**soxA Sarcosine oxidase alpha subunit in Pseudomonas aeruginosa**

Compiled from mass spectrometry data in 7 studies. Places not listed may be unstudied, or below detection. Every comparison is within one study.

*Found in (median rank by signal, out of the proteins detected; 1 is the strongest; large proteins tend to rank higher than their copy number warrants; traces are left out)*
- cultured cells (Pseudomonas aeruginosa with Pseudomonas phage phiKZ) | #1300 of 3300 (1 study)
- cultured cells (Pseudomonas aeruginosa with Pseudomonas phage WCHPA-P1) | #1400 of 3400 (1 study)
- pellicle biofilm | #1100 of 1800 (1 study)
- cultured cells | #1700 of 3900 (5 studies, 1100 to 2300)

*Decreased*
- 24 h carbon starvation (after nitrogen starvation) vs 48 h nitrogen starvation, in Pseudomonas aeruginosa UCBPP-PA14 cells in MOPS minimal medium: 1.6× (n=4)
- nutrient-replete growth vs 48 h nitrogen starvation, in Pseudomonas aeruginosa UCBPP-PA14 cells in MOPS minimal medium: 14× (n=4)